== PSAT1 – Phosphoserine aminotransferase in Chlorocebus sabaeus ==

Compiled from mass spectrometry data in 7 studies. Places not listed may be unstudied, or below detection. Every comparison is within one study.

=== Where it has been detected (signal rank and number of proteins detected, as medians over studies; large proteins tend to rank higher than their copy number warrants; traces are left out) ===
- COS-7 cells | #540 of 7900 (1 study)
- Vero E6 cells (Chlorocebus sabaeus with Severe acute respiratory syndrome coronavirus 2) | #940 of 2900 (6 studies, 120 to 3200)
- Vero E6 cells | #2700 of 5100 (2 studies, 1600 to 3800)